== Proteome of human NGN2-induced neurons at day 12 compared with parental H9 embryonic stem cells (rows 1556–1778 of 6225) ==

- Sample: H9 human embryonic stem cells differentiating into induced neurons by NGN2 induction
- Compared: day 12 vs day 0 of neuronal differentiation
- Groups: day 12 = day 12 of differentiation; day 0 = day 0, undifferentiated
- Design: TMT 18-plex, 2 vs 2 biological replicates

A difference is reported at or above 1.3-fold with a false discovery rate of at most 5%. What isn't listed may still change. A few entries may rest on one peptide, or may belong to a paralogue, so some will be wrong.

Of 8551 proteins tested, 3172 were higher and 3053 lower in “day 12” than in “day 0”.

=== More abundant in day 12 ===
- PNPO [Q9NVS9]	3.6-fold, 2/2 agree
- LNPK [Q9C0E8]	3.6-fold, 2/2 agree
- RGS12 [O14924]	3.6-fold, 2/2 agree
- MYCBP [Q99417]	3.6-fold, 2/2 agree
- NIM1K [Q8IY84]	3.6-fold, 2/2 agree
- PCGF3 [Q3KNV8]	3.6-fold, 2/2 agree
- WDTC1 [Q8N5D0]	3.6-fold, 2/2 agree
- CLN5 [O75503]	3.6-fold, 2/2 agree
- ZFPM1 [Q8IX07]	3.6-fold, 2/2 agree
- ABCB11 [O95342]	3.6-fold, 2/2 agree
- CDH24 [Q86UP0]	3.6-fold, 2/2 agree
- KBTBD11 [O94819]	3.6-fold, 2/2 agree
- PCDH17 [O14917]	3.6-fold, 2/2 agree
- MT-ND4 [P03905]	3.6-fold, 2/2 agree
- BBS7 [Q8IWZ6]	3.6-fold, 2/2 agree
- ALG9 [Q9H6U8]	3.6-fold, 2/2 agree
- PTPN9 [P43378]	3.6-fold, 2/2 agree
- CELF4 [Q9BZC1]	3.5-fold, 2/2 agree
- CARD8 [Q9Y2G2]	3.5-fold, 2/2 agree
- PTS [Q03393]	3.5-fold, 2/2 agree
- MEA1 [Q16626]	3.5-fold, 2/2 agree
- DENND2A [Q9ULE3]	3.5-fold, 2/2 agree
- GMIP [Q9P107]	3.5-fold, 2/2 agree
- TSPAN15 [O95858]	3.5-fold, 2/2 agree
- LYRM9 [A8MSI8]	3.5-fold, 2/2 agree
- ACTR1B [P42025]	3.5-fold, 2/2 agree
- TMX4 [Q9H1E5]	3.5-fold, 2/2 agree
- LONRF2 [Q1L5Z9]	3.5-fold, 2/2 agree
- DAPK1 [P53355]	3.5-fold, 2/2 agree
- ALDH5A1 [P51649]	3.5-fold, 2/2 agree
- PCTP [Q9UKL6]	3.5-fold, 2/2 agree
- WDR37 [Q9Y2I8]	3.5-fold, 2/2 agree
- XPA [P23025]	3.5-fold, 2/2 agree
- NAGK [Q9UJ70]	3.5-fold, 2/2 agree
- RIMS3 [Q9UJD0]	3.5-fold, 2/2 agree
- GM2A [P17900]	3.5-fold, 2/2 agree
- SERINC1 [Q9NRX5]	3.5-fold, 2/2 agree
- OTUD7A [Q8TE49]	3.5-fold, 2/2 agree
- MFAP4 [P55083]	3.5-fold, 2/2 agree
- MICU3 [Q86XE3]	3.5-fold, 2/2 agree
- GDAP2 [Q9NXN4]	3.5-fold, 2/2 agree
- SMUG1 [Q53HV7]	3.5-fold, 2/2 agree
- PXDC1 [Q5TGL8]	3.5-fold, 2/2 agree
- DPYS [Q14117]	3.5-fold, 2/2 agree
- SEC11C [Q9BY50]	3.5-fold, 2/2 agree
- OCC1 [Q8TAD7]	3.5-fold, 2/2 agree
- VTI1A [Q96AJ9]	3.5-fold, 2/2 agree
- GPC6 [Q9Y625]	3.5-fold, 2/2 agree
- BICD1 [Q96G01]	3.5-fold, 2/2 agree
- MT-CO2 [P00403]	3.5-fold, 2/2 agree
- MSRA [Q9UJ68]	3.5-fold, 2/2 agree
- ITPRID2 [P28290]	3.5-fold, 2/2 agree
- PCDHGB1 [Q9Y5G3]	3.5-fold, 2/2 agree
- DPYSL2 [A0A1C7CYX9]	3.4-fold, 2/2 agree
- CACNA2D1 [P54289]	3.4-fold, 2/2 agree
- RABL2B [Q9UNT1]	3.4-fold, 2/2 agree
- MCRIP1 [C9JLW8]	3.4-fold, 2/2 agree
- GAB2 [Q9UQC2]	3.4-fold, 2/2 agree
- CAMK2D [Q13557]	3.4-fold, 2/2 agree
- ZC2HC1A [Q96GY0]	3.4-fold, 2/2 agree
- RAB22A [Q9UL26]	3.4-fold, 2/2 agree
- EVI5L [Q96CN4]	3.4-fold, 2/2 agree
- RNFT1 [Q5M7Z0]	3.4-fold, 2/2 agree
- SNX15 [Q9NRS6]	3.4-fold, 2/2 agree
- PTPN4 [P29074]	3.4-fold, 2/2 agree
- TTLL1 [O95922]	3.4-fold, 2/2 agree
- WASHC3 [Q9Y3C0]	3.4-fold, 2/2 agree
- MICAL1 [Q8TDZ2]	3.4-fold, 2/2 agree
- MACROH2A2 [Q9P0M6]	3.4-fold, 2/2 agree
- DAPK2 [Q9UIK4]	3.4-fold, 2/2 agree
- MYO6 [Q9UM54]	3.4-fold, 2/2 agree
- EPB41L1 [A0A1B0GTW6]	3.4-fold, 2/2 agree
- CORO7 [P57737]	3.4-fold, 2/2 agree
- ADCY9 [O60503]	3.4-fold, 2/2 agree
- ATCAY [Q86WG3]	3.4-fold, 2/2 agree
- ACYP1 [P07311]	3.4-fold, 2/2 agree
- ARSA [P15289]	3.4-fold, 2/2 agree
- TGFB3 [P10600]	3.4-fold, 2/2 agree
- TMEM63C [Q9P1W3]	3.4-fold, 2/2 agree
- TULP4 [Q9NRJ4]	3.4-fold, 2/2 agree
- OXSM [Q9NWU1]	3.4-fold, 2/2 agree
- CTBP1 [Q13363]	3.4-fold, 2/2 agree
- BRSK2 [Q8IWQ3]	3.3-fold, 2/2 agree
- SRSF12 [Q8WXF0]	3.3-fold, 2/2 agree
- RTN4 [Q9NQC3]	3.3-fold, 2/2 agree
- BBS9 [Q3SYG4]	3.3-fold, 2/2 agree
- KAZN [Q674X7]	3.3-fold, 2/2 agree
- readthrough, Kinesin light chain (E7EVH7)	3.3-fold, 2/2 agree
- SERPINB8 [P50452]	3.3-fold, 2/2 agree
- KCNN3 [Q9UGI6]	3.3-fold, 2/2 agree
- TMEM68 [Q96MH6]	3.3-fold, 2/2 agree
- NSF [P46459]	3.3-fold, 2/2 agree
- TSC22D4 [Q9Y3Q8]	3.3-fold, 2/2 agree
- FGD3 [Q5JSP0]	3.3-fold, 2/2 agree
- RAB4B [P61018]	3.3-fold, 2/2 agree
- NDRG4 [Q9ULP0]	3.3-fold, 2/2 agree
- APOOL [Q6UXV4]	3.3-fold, 2/2 agree
- FER [P16591]	3.3-fold, 2/2 agree
- ULK2 [Q8IYT8]	3.3-fold, 2/2 agree
- ARHGEF10L [Q9HCE6]	3.3-fold, 2/2 agree
- OSBPL3 [Q9H4L5]	3.3-fold, 2/2 agree
- SNPH [O15079]	3.3-fold, 2/2 agree
- FUT11 [Q495W5]	3.3-fold, 2/2 agree
- TXNIP [Q9H3M7]	3.3-fold, 2/2 agree
- NADK2 [Q4G0N4]	3.3-fold, 2/2 agree
- NDUFB3 [O43676]	3.3-fold, 2/2 agree
- RILPL1 [Q5EBL4]	3.3-fold, 2/2 agree
- PTPDC1 [A2A3K4]	3.3-fold, 2/2 agree
- PLXNA1 [Q9UIW2]	3.3-fold, 2/2 agree
- KLHL42 [Q9P2K6]	3.3-fold, 2/2 agree
- POMT1 [Q9Y6A1]	3.3-fold, 2/2 agree
- ZBTB22 [O15209]	3.3-fold, 2/2 agree

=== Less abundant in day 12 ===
- PNISR [Q8TF01]	3.2-fold, 2/2 agree
- PES1 [O00541]	3.2-fold, 2/2 agree
- SUB1 [P53999]	3.2-fold, 2/2 agree
- TSR3 [Q9UJK0]	3.2-fold, 2/2 agree
- LPP [Q93052]	3.2-fold, 2/2 agree
- DEK [P35659]	3.2-fold, 2/2 agree
- CIB1 [Q99828]	3.2-fold, 2/2 agree
- NXT2 [Q9NPJ8]	3.2-fold, 2/2 agree
- RIPK2 [O43353]	3.2-fold, 2/2 agree
- IRF2BPL [Q9H1B7]	3.2-fold, 2/2 agree
- SUMO1 [P63165]	3.2-fold, 2/2 agree
- ESCO1 [Q5FWF5]	3.2-fold, 2/2 agree
- RBL1 [P28749]	3.2-fold, 2/2 agree
- UGT3A1 [Q6NUS8]	3.2-fold, 2/2 agree
- UBAP2 [Q5T6F2]	3.2-fold, 2/2 agree
- ERICH1 [Q86X53]	3.2-fold, 2/2 agree
- GRPEL2 [Q8TAA5]	3.2-fold, 2/2 agree
- TEDC1 [Q86SX3]	3.1-fold, 2/2 agree
- AK6 [Q9Y3D8]	3.1-fold, 2/2 agree
- AATF [Q9NY61]	3.1-fold, 2/2 agree
- PTPRJ [Q12913]	3.1-fold, 2/2 agree
- PUS7 [Q96PZ0]	3.1-fold, 2/2 agree
- GRWD1 [Q9BQ67]	3.1-fold, 2/2 agree
- BCCIP [Q9P287]	3.1-fold, 2/2 agree
- FAU [P62861]	3.1-fold, 2/2 agree
- ENY2 [Q9NPA8]	3.1-fold, 2/2 agree
- MYO5B [Q9ULV0]	3.1-fold, 2/2 agree
- KNSTRN [Q9Y448]	3.1-fold, 2/2 agree
- FNDC3B [Q53EP0]	3.1-fold, 2/2 agree
- SYNJ2 [O15056]	3.1-fold, 2/2 agree
- LPL [P06858]	3.1-fold, 2/2 agree
- MGME1 [Q9BQP7]	3.1-fold, 2/2 agree
- GRAMD1A [Q96CP6]	3.1-fold, 2/2 agree
- RCL1 [Q9Y2P8]	3.1-fold, 2/2 agree
- HMOX1 [P09601]	3.1-fold, 2/2 agree
- TICRR [Q7Z2Z1]	3.1-fold, 2/2 agree
- STEAP2 [Q8NFT2]	3.1-fold, 2/2 agree
- MIPEP [Q99797]	3.1-fold, 2/2 agree
- DDX54 [Q8TDD1]	3.1-fold, 2/2 agree
- TMEM135 [Q86UB9]	3.1-fold, 2/2 agree
- DNAJC2 [Q99543]	3.1-fold, 2/2 agree
- AHCTF1 [Q8WYP5]	3.1-fold, 2/2 agree
- DNMT1 [P26358]	3.1-fold, 2/2 agree
- DAXX [Q9UER7]	3.1-fold, 2/2 agree
- EIF2S3 [P41091]	3.1-fold, 2/2 agree
- HSP90AB1 [P08238]	3.1-fold, 2/2 agree
- TTC38 [Q5R3I4]	3.1-fold, 2/2 agree
- PLEKHA2 [Q9HB19]	3.1-fold, 2/2 agree
- RPS6KA1 [Q15418]	3.1-fold, 2/2 agree
- STAT3 [P40763]	3.1-fold, 2/2 agree
- HJURP [Q8NCD3]	3.1-fold, 2/2 agree
- MTARC2 [Q969Z3]	3.1-fold, 2/2 agree
- ZNF195 [O14628]	3.1-fold, 2/2 agree
- CRTAP [O75718]	3.1-fold, 2/2 agree
- PPAN [Q9NQ55]	3.1-fold, 2/2 agree
- ALAS1 [P13196]	3.1-fold, 2/2 agree
- PWP1 [Q13610]	3.1-fold, 2/2 agree
- UGGT2 [Q9NYU1]	3.1-fold, 2/2 agree
- CEP55 [Q53EZ4]	3.1-fold, 2/2 agree
- APRT [P07741]	3.1-fold, 2/2 agree
- LRRFIP1 [Q32MZ4]	3.1-fold, 2/2 agree
- NOL7 [Q9UMY1]	3.1-fold, 2/2 agree
- VASP [P50552]	3.1-fold, 2/2 agree
- DYSF [O75923]	3.1-fold, 2/2 agree
- ZNF532 [Q9HCE3]	3.1-fold, 2/2 agree
- WDR4 [P57081]	3-fold, 2/2 agree
- TTLL12 [Q14166]	3-fold, 2/2 agree
- NOP10 [Q9NPE3]	3-fold, 2/2 agree
- SQSTM1 [Q13501]	3-fold, 2/2 agree
- PEX6 [Q13608]	3-fold, 2/2 agree
- B4GALT1 [P15291]	3-fold, 2/2 agree
- MYH14 [Q7Z406]	3-fold, 2/2 agree
- RPL21 [P46778]	3-fold, 2/2 agree
- SHROOM2 [Q13796]	3-fold, 2/2 agree
- TBL3 [Q12788]	3-fold, 2/2 agree
- RGPD5 [Q99666]	3-fold, 2/2 agree
- C2CD2 [Q9Y426]	3-fold, 2/2 agree
- NAA50 [Q9GZZ1]	3-fold, 2/2 agree
- TPD52L1 [Q16890]	3-fold, 2/2 agree
- CHTF18 [Q8WVB6]	3-fold, 2/2 agree
- EXO1 [Q9UQ84]	3-fold, 2/2 agree
- DOCK9 [Q9BZ29]	3-fold, 2/2 agree
- TUT1 [Q9H6E5]	3-fold, 2/2 agree
- ZNF280B [Q86YH2]	3-fold, 2/2 agree
- TTF1 [Q15361]	3-fold, 2/2 agree
- EPS8L2 [Q9H6S3]	3-fold, 2/2 agree
- SALL3 [Q9BXA9]	3-fold, 2/2 agree
- ZNF114 [Q8NC26]	3-fold, 2/2 agree
- HSPA9 [P38646]	3-fold, 2/2 agree
- PPP2R5A [Q15172]	3-fold, 2/2 agree
- DCP2 [Q8IU60]	3-fold, 2/2 agree
- DAG1 [Q14118]	3-fold, 2/2 agree
- HMGA1 [P17096]	3-fold, 2/2 agree
- UBE2S [Q16763]	3-fold, 2/2 agree
- LARP4 [Q71RC2]	3-fold, 2/2 agree
- PRUNE2 [Q8WUY3]	3-fold, 2/2 agree
- GFPT1 [Q06210]	3-fold, 2/2 agree
- RAB31 [Q13636]	3-fold, 2/2 agree
- TFB2M [Q9H5Q4]	3-fold, 2/2 agree
- WDR59 [Q6PJI9]	3-fold, 2/2 agree
- CDR2 [Q01850]	3-fold, 2/2 agree
- GPBP1 [Q86WP2]	3-fold, 2/2 agree
- ACSM3 [Q53FZ2]	3-fold, 2/2 agree
- B4GALT4 [O60513]	3-fold, 2/2 agree
- R3HDM4 [Q96D70]	3-fold, 2/2 agree
- PDXDC1 [Q6P996]	3-fold, 2/2 agree
- ZYX [Q15942]	3-fold, 2/2 agree
- KDM2B [Q8NHM5]	3-fold, 2/2 agree
- BRIX1 [Q8TDN6]	3-fold, 2/2 agree
- CAPN1 [P07384]	3-fold, 2/2 agree
- HSD17B4 [P51659]	3-fold, 2/2 agree